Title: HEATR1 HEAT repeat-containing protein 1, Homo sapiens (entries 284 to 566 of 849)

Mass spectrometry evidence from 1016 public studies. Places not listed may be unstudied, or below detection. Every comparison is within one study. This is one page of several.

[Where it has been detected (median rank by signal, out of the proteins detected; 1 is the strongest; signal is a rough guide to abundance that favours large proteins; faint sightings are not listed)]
  glioblastoma stem cells | #890 of 2500 (1 study)
  QBI-293 cells | #1500 of 7000 (1 study)
  RPE1 cells | #1200 of 4600 (3 studies, 1100 to 1600)
  HSMM-C3 cells | #1200 of 4100 (1 study)
  MDA-MB-231 cells | #1300 of 4900 (30 studies, middle half 840 to 1900)
  MM.1S cells | #1400 of 5600 (8 studies, middle half 980 to 1500)
  KM12L4a cells | #1400 of 5600 (1 study)
  AGS cells | #1300 of 5300 (3 studies, 1100 to 1500)
  WPMY-1 cells | #1000 of 3100 (1 study)
  NCI-H1975 cells | #1400 of 5500 (2 studies)
  intestinal epithelial cell monolayers | #1400 of 5500 (1 study)
  OVCAR-8 cells | #1500 of 6300 (2 studies, 930 to 2000)
  iPSC-derived myoblasts | #1400 of 5700 (1 study)
  trophoblast stem cells | #1300 of 5200 (2 studies, 710 to 2000)
  OV81.2 cells | #1600 of 7200 (1 study)
  HEK293 Flp-In cells | #1700 of 8400 (1 study)
  umbilical vein endothelial cells | #1400 of 5600 (4 studies, 800 to 2100)
  EBC-1 cells | #1600 of 7100 (1 study)
  SK-MEL-2 cells | #1500 of 6600 (1 study)
  SUP-T1 cells | #1000 of 3100 (1 study)
  neural stem cells | #1700 of 8400 (2 studies, 870 to 2600)
  MCF-7 cells | #1300 of 4700 (27 studies, middle half 1000 to 1900)
  T24 cells | #1300 of 4400 (4 studies, 170 to 2000)
  MV4-11 cells | #1500 of 6300 (6 studies, 750 to 4100)
  H460 cells | #1300 of 4800 (2 studies, 1200 to 1500)
  CD8+ CAR-T cells | #1600 of 6400 (1 study)
  HMy2.C1R cells | #1700 of 7700 (1 study)
  ARPE-19 cells | #1600 of 6600 (2 studies, 690 to 2500)
  OE33 cells | #1300 of 4600 (2 studies, 840 to 1800)
  HPB-ALL cells | #1100 of 3200 (1 study)
  naive T cells | #1500 of 5400 (1 study)
  P12-ICHIKAWA cells | #1100 of 3300 (1 study)
  CuFi-5 cells | #1200 of 3700 (1 study)
  CD34+ bone marrow cells | #1300 of 4100 (1 study)
  synovial membrane | #1700 of 7000 (1 study)
  OPM-2 cells | #1800 of 8100 (1 study)
  PEER cells | #1200 of 3400 (1 study)
  OECM-1 cells | #1600 of 6700 (1 study)
  A1847 cells | #1300 of 4400 (1 study)
  HFF-1 cells | #1700 of 7200 (2 studies, 1400 to 2000)
  NCH82 cells | #1000 of 2600 (1 study)
  Flp-In 293 cells | #1800 of 7700 (1 study)
  T47D cells | #1500 of 5700 (4 studies, 180 to 2900)
  MRC-5 cells (Homo sapiens with Simian adenovirus Y25 with Severe acute respiratory syndrome coronavirus 2) | #1600 of 5900 (1 study)
  HUVEC-CS cells | #1600 of 5900 (1 study)
  CCRF-CEM cells | #1200 of 3600 (1 study)
  mesenchymal stem cells | #1600 of 6300 (3 studies, 760 to 2300)
  hepatic stellate cells | #1600 of 6400 (1 study)
  neural progenitor cells | #1800 of 7300 (3 studies, 1700 to 3700)
  pericytes | #1700 of 6500 (1 study)
  MFM223 and MDA-MB-231 cells | #1700 of 6900 (1 study)
  MOLT-4 cells | #1600 of 5600 (2 studies, 910 to 2200)
  Hs 578T cells | #1600 of 5600 (2 studies, 440 to 2700)
  SiHa cells (Homo sapiens with Human papillomavirus type 16) | #1300 of 3900 (1 study)
  hTERT RPE-1 cells | #1800 of 7100 (3 studies, 450 to 2600)
  HUVEC | #1700 of 6500 (5 studies, 1400 to 2200)
  ERα-CALUX cells | #1400 of 4700 (1 study)
  memory T cells | #1600 of 5500 (1 study)
  pancreatic stellate cells | #1400 of 4200 (1 study)
  astrocytes | #1600 of 5600 (1 study)
  astrocytes (Homo sapiens with Human immunodeficiency virus 1 with Severe acute respiratory syndrome coronavirus 2) | #1600 of 5600 (1 study)
  H9 embryonic stem cells | #1500 of 4600 (1 study)
  OVSAHO cells | #1500 of 5000 (1 study)
  MOLT-16 cells | #1300 of 3400 (1 study)
  AC16 cells | #1700 of 6500 (2 studies, 300 to 3200)
  DKFZ-BT40 cells | #1600 of 5600 (1 study)
  WaGa cells (Homo sapiens with Merkel cell polyomavirus) | #1400 of 4200 (1 study)
  A549-ACE2 cells (Homo sapiens with Severe acute respiratory syndrome-related coronavirus) | #1600 of 5700 (1 study)
  SK-HEP-1 cells | #1300 of 3600 (1 study)
  HPAF-II cells | #1100 of 2700 (3 studies, 900 to 1900)
  ECRF24 cells | #1300 of 3300 (1 study)
  brain endothelial cells | #2100 of 8500 (1 study)
  CHLA-266 cells | #1200 of 2700 (1 study)
  astrocytes (Homo sapiens with Severe acute respiratory syndrome coronavirus 2) | #1700 of 5600 (1 study)
  MRC-5 cells | #1600 of 4700 (2 studies, 1300 to 1800)
  HSC-6 cells | #1300 of 3200 (1 study)
  92-1 cells | #1200 of 2900 (1 study)
  MKL-1 cells (Homo sapiens with Merkel cell polyomavirus) | #1400 of 3900 (1 study)
  T cells | #1500 of 4200 (6 studies, 670 to 3100)
  BPH1 cells | #900 of 1600 (1 study)
  iPSC-derived cardioids | #1600 of 4600 (1 study)
  activated CD4+ T cells | #1400 of 3400 (1 study)
  Huh1 cells | #1800 of 5900 (2 studies, 460 to 3100)
  UPMD2 cells | #1300 of 3200 (1 study)
  SK-BR-3 cells | #1700 of 5600 (3 studies, 110 to 1800)
  C-33 A cells | #870 of 1400 (1 study)
  THP-1 cells | #1600 of 4800 (17 studies, middle half 970 to 2000)
  SW480 and SW620 cells | #1400 of 3700 (1 study)
  craniopharyngioma | #1700 of 5300 (1 study)
  H1299 cells | #2000 of 7300 (3 studies, 820 to 2900)
  iPSC-derived astrocytes (Homo sapiens with JC polyomavirus) | #2100 of 7600 (1 study)
  UPMM3 cells | #1300 of 3200 (1 study)
  BT12 cells | #1200 of 2400 (1 study)
  Huh7 xenograft tumor (Homo sapiens with Mus musculus) | #1600 of 4400 (1 study)
  LS174T cells | #1600 of 4700 (2 studies, 1500 to 1800)
  LPS141 cells | #1900 of 6600 (1 study)
  iPSC-derived macrophages | #2300 of 9100 (1 study)
  HEK293T cells (Homo sapiens with Severe acute respiratory syndrome coronavirus 2) | #1700 of 5200 (1 study)
  SCC-25 cells | #1400 of 3300 (1 study)
  DAOY cells | #1900 of 5900 (2 studies, 1500 to 2200)
  EGI-1 cells | #1800 of 5800 (1 study)
  LOUCY cells | #1500 of 3600 (1 study)
  MNT-1 cells | #1800 of 5800 (2 studies, 1700 to 2000)
  SW48 cells | #1400 of 3400 (1 study)
  143B cells | #1600 of 4500 (1 study)
  pericytes (Homo sapiens with Human immunodeficiency virus 1 with Severe acute respiratory syndrome coronavirus 2) | #2000 of 6500 (1 study)
  aortic endothelial cells | #2300 of 8600 (1 study)
  VCaP cells | #2000 of 6300 (2 studies, 730 to 3200)
  induced regulatory T cells | #1500 of 3500 (1 study)
  colorectal tumor | #2000 of 6100 (3 studies, 1800 to 3600)
  Expi293F cells | #1500 of 3400 (1 study)
  cancer-associated fibroblasts | #2100 of 6700 (2 studies, 660 to 3500)
  PC-3 and PC-3M cells | #1300 of 2600 (1 study)
  peripheral blood mononuclear cells | #2000 of 6100 (4 studies, 790 to 4500)
  AML cells | #1900 of 5800 (4 studies, 130 to 2600)
  NUGC cells | #1200 of 2200 (1 study)
  colon cancer cells | #2000 of 6100 (1 study)
  kidney endothelial cells | #2300 of 8500 (1 study)
  lung | #2400 of 8800 (3 studies, 1900 to 4800)
  glioblastoma cells | #2000 of 6400 (5 studies, 430 to 4700)
  brain microvascular endothelial cells | #1800 of 4900 (5 studies, 1200 to 2300)
  peripheral blood leukocytes | #1600 of 4100 (1 study)
  NCI-H2030 cells | #1900 of 5600 (2 studies, 1800 to 2100)
  AMO-1 cells | #1900 of 5300 (1 study)
  MKN cells | #1200 of 2200 (1 study)
  SK-N-BE(2)-C cells | #1800 of 4700 (1 study)
  skin fibroblasts | #1800 of 4900 (4 studies, 1100 to 5100)
  SK-OV-3 cells | #1800 of 4800 (3 studies, 1400 to 2000)
  KMS-34 cells | #1800 of 4700 (1 study)
  lung endothelial cells | #2400 of 8500 (1 study)
  HSB-2 cells | #1500 of 3300 (1 study)
  pericytes (Homo sapiens with Severe acute respiratory syndrome coronavirus 2) | #2100 of 6500 (1 study)
  JSQ-3 cells | #1500 of 3300 (1 study)
  medulloblastoma | #2300 of 7700 (2 studies, 1200 to 3400)
  ovarian tumor | #2300 of 7300 (3 studies, 1900 to 3500)
  low-grade serous ovarian carcinoma cell lines | #2000 of 5500 (1 study)
  induced neurons | #2000 of 5900 (5 studies, 1800 to 2200)
  cardiac organoids | #2200 of 6600 (1 study)
  CaOV3 cells | #1900 of 5000 (1 study)
  hESC-derived organoids | #2300 of 7200 (1 study)
  NCI-H838 cells | #1500 of 3100 (1 study)
  A431/CCKBR cells | #1600 of 3500 (1 study)
  H1975 cells | #1500 of 3000 (1 study)
  KM12SM cells | #2200 of 6700 (1 study)
  breast cell lines | #1300 of 2300 (1 study)
  cardiac endothelial cells | #2500 of 8400 (1 study)
  UMRC-2 cells | #1400 of 2400 (1 study)
  retinal pigment epithelium | #2300 of 7100 (1 study)
  IMR-32 cells | #1600 of 3200 (1 study)
  HCT-15 cells | #2100 of 5900 (2 studies, 1300 to 3000)
  H1688 cells | #1300 of 2200 (1 study)
  lung microvascular endothelial cells | #1900 of 4600 (1 study)
  KARPAS-45 cells | #1600 of 3400 (1 study)
  breast tumor | #1900 of 4600 (3 studies, 1800 to 2200)
  RD cells (Homo sapiens with Enterovirus A71) | #1400 of 2600 (1 study)
  cerebral organoids | #2200 of 6100 (6 studies, 730 to 4100)
  colorectal adenoma | #2000 of 5200 (2 studies, 2000 to 2100)
  NLF cells | #1700 of 3600 (1 study)
  esophagus | #2200 of 5800 (3 studies, 1900 to 3500)
  PL45 cells | #1400 of 2500 (1 study)
  limbal epithelial stem cells | #1800 of 4100 (1 study)
  iPSC-derived podocytes | #1700 of 3400 (1 study)
  hematopoietic stem cells | #1700 of 3500 (1 study)
  HPDE cells | #1500 of 2500 (1 study)
  THP-1 macrophages | #2000 of 4900 (7 studies, 460 to 3300)
  trophectoderm stem cells | #1600 of 3000 (1 study)
  NCI-H660 cells | #2800 of 9500 (1 study)
  endothelial colony forming cells | #2700 of 8300 (1 study)
  tumor | #2300 of 6200 (1 study)
  iPSC-derived microglia | #2400 of 6700 (2 studies, 1500 to 3400)
  CD4+CCR6+ T cells | #2100 of 5000 (1 study)
  granulosa cells | #2000 of 4600 (3 studies, 1300 to 2200)
  breast | #2300 of 5900 (1 study)
  liver metastasis | #2500 of 7000 (1 study)
  liver endothelial cells | #2800 of 8400 (1 study)
  skeletal muscle fibers | #1700 of 3200 (1 study)
  SK-N-BE(2) cells | #2400 of 6600 (2 studies, 440 to 4500)
  PeTa cells | #1800 of 3700 (1 study)
  iPSC-derived cardiomyocytes | #2400 of 6100 (6 studies, 900 to 4100)
  pancreatic tumor | #2800 of 8200 (2 studies, 2000 to 3500)
  NCI-H292 cells | #2400 of 6000 (1 study)
  kidney organoids | #2000 of 4200 (1 study)
  exocrine pancreas parenchyma | #2400 of 5900 (1 study)
  valve interstitial cells | #2700 of 7600 (1 study)
  liver spheroids | #2400 of 5900 (1 study)
  HGEK-16 gingival keratinocytes | #1700 of 3100 (1 study)
  coronary artery endothelial cells | #2200 of 4800 (1 study)
  podocytes | #1700 of 2900 (1 study)
  blood outgrowth endothelial cells | #2900 of 8300 (1 study)
  CD4+ CAR-T cells | #2300 of 5100 (1 study)
  iPSC-derived astrocytes | #2700 of 6800 (4 studies, 1800 to 3600)
  mobilized peripheral blood CD34+ cells | #2900 of 8300 (1 study)
  C3A cells | #1900 of 3400 (1 study)
  BxPC-3 cells | #1900 of 3400 (2 studies)
  bone marrow mesenchymal stromal cells | #2500 of 5800 (1 study)
  H1944 cells | #1700 of 2700 (1 study)
  NCI-H1650 cells | #1900 of 3300 (1 study)
  KGN cells | #2100 of 4100 (3 studies, 1500 to 2900)
  KM12C cells | #2700 of 6800 (1 study)
  OCI cells | #1700 of 2600 (1 study)
  SK-MEL-239 cells | #2300 of 4700 (1 study)
  DKFZ-BT66 cells | #2500 of 5700 (1 study)
  A549 cells (Homo sapiens with Severe acute respiratory syndrome coronavirus 2) | #2100 of 4100 (4 studies, 890 to 2400)
  bronchial epithelial cells | #2400 of 5500 (1 study)
  VL-17A cells | #2600 of 6100 (1 study)
  intrahepatic cholangiocarcinoma cell lines | #1700 of 2700 (1 study)
  HGEK-16 gingival keratinocytes (Homo sapiens with Aggregatibacter aphrophilus) | #1900 of 3300 (1 study)
  bronchial epithelial cells (Homo sapiens with Severe acute respiratory syndrome-related coronavirus) | #2500 of 5400 (1 study)
  nasal mucosa | #2100 of 4000 (1 study)
  colon organoids | #2500 of 5400 (2 studies, 2200 to 2800)
  skin tumor | #2800 of 6500 (1 study)
  leukemic stem/progenitor cells | #3100 of 7800 (1 study)
  synovial fibroblasts | #2700 of 6000 (1 study)
  dental pulp stem cells | #2300 of 4400 (1 study)
  gingival fibroblasts (Homo sapiens with Human alphaherpesvirus 1) | #2500 of 5200 (1 study)
  chronic lymphocytic leukemia cells | #2200 of 4000 (2 studies)
  HGEK-16 gingival keratinocytes (Homo sapiens with Aggregatibacter actinomycetemcomitans) | #2000 of 3300 (1 study)
  colon | #2300 of 4400 (4 studies, 1800 to 3300)
  H4 neuroglioma cells | #2100 of 3500 (1 study)
  adipose-derived stem cells | #2000 of 3100 (1 study)
  HGEK-16 gingival keratinocytes (Homo sapiens with Aggregatibacter aphrophilus with Aggregatibacter actinomycetemcomitans) | #2100 of 3300 (1 study)
  thymus | #2000 of 3100 (1 study)
  pancreatic stroma | #2600 of 5300 (1 study)
  H226 cells | #2000 of 3100 (1 study)
  colon mucosa | #2500 of 4900 (1 study)
  KURAMOCHI cells | #2600 of 5100 (1 study)
  bronchial epithelial cells (Homo sapiens with Severe acute respiratory syndrome coronavirus 2) | #2700 of 5400 (1 study)
  dermal fibroblasts | #2800 of 5800 (6 studies, 1300 to 3500)
  epidermal keratinocytes | #2100 of 3400 (2 studies, 1900 to 2400)
  UPMM2 cells | #2000 of 3000 (1 study)
  exocrine pancreas | #2800 of 5800 (2 studies, 2100 to 3600)
  kidney | #2300 of 3900 (1 study)
  intracellular in epithelial cells (Pseudomonas aeruginosa with Homo sapiens) | #2400 of 4200 (1 study)
  pancreas | #2800 of 5400 (2 studies, 2000 to 3500)
  iPSC-derived retinal pigment epithelium | #3300 of 7600 (1 study)
  BT40 cells | #2600 of 4600 (1 study)
  RPTEC/TERT1 cells | #2400 of 4000 (1 study)
  NBL-S cells | #2400 of 3900 (1 study)
  SaOS-2 cells | #3200 of 7000 (1 study)
  medulloblastoma tumor | #3500 of 8300 (1 study)
  keratinocytes | #2500 of 4300 (3 studies, 1200 to 3000)
  pancreatic neuroendocrine neoplasm | #3200 of 7000 (1 study)
  BeWo b30 cells | #2400 of 4000 (1 study)
  CD3+ T cells | #2200 of 3100 (1 study)
  tonsil | #2700 of 5000 (1 study)
  SK-N-SH cells | #2200 of 3300 (1 study)
  hepatocytes | #2800 of 5200 (2 studies, 2500 to 3100)
  Caco-2 cells | #2800 of 5200 (5 studies, 820 to 3900)
  HEK293A cells | #2600 of 4400 (1 study)
  SQ20B cells | #2200 of 3200 (1 study)
  thyroid gland | #2500 of 4000 (1 study)
  iPSC-derived midbrain progenitor cells | #3200 of 6700 (1 study)
  lung adenocarcinoma cells | #3300 of 7100 (2 studies, 860 to 5800)
  coronary artery smooth muscle cells | #2500 of 4000 (1 study)
  Tig120 fibroblasts | #2300 of 3500 (1 study)
  jejunal enteroids | #3300 of 6700 (1 study)
  lung tumor | #2900 of 5200 (2 studies, 2200 to 3600)
  ovarian carcinoma | #2700 of 4400 (1 study)
  dermal lymphatic endothelial cells | #2800 of 4600 (1 study)
  bone marrow mesenchymal progenitor cells | #2400 of 3500 (1 study)
  blastocyst | #3200 of 5800 (1 study)
  metastatic pancreatic ductal adenocarcinoma tumor | #3500 of 7000 (1 study)
  skin | #3000 of 5200 (3 studies, 2200 to 3200)
  pancreatic islets | #3200 of 5800 (2 studies, 2100 to 4300)
  MD55A3 cells | #3800 of 7700 (1 study)
  skin organoid epidermis | #3600 of 7100 (1 study)
  prostate cancer organoids | #3600 of 7100 (1 study)
  kidney cortex | #3400 of 6200 (1 study)
  monocyte-derived macrophages | #3300 of 5900 (3 studies, 2000 to 3600)
  GSC456 glioblastoma stem cells | #3700 of 7000 (1 study)
  transplanted colon organoids | #3000 of 4700 (1 study)
  liver | #3500 of 6200 (4 studies, 2500 to 4400)
  Ishikawa cells | #3600 of 6800 (1 study)
  melanoma | #3800 of 7400 (2 studies, 3000 to 4600)
  mammary xenograft tumor (Homo sapiens with Mus musculus) | #4100 of 8100 (1 study)
  cortical organoids | #3600 of 6100 (1 study)
  dentate gyrus | #3200 of 4900 (1 study)
  prefrontal cortex | #4300 of 8500 (1 study)
  IMR-90 cells | #4100 of 7500 (1 study)
  vertebra bone marrow | #3500 of 5400 (1 study)
  cultured adipocytes | #3800 of 6000 (1 study)
  brain | #3900 of 6300 (1 study)
  iPSC-derived dopaminergic neurons | #4600 of 8800 (1 study)